TGGT1_280370 KH domain protein in Toxoplasma gondii

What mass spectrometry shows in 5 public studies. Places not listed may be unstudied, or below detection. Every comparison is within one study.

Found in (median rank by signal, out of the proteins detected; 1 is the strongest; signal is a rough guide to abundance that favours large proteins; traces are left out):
- tachyzoites; #660 of 4800 (2 studies, 440 to 890)
- cultured cells; #650 of 2600 (1 study)

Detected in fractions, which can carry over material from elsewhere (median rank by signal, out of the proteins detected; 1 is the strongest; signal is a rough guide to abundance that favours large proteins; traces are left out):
- tachyzoites, cytoskeleton; #270 of 980 (1 study)

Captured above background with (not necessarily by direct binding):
- MyoL-Ty pull-down vs control pull-down [anti-Ty immunoprecipitations from soluble lysate of Toxoplasma gondii tachyzoites]: 3× (n=3)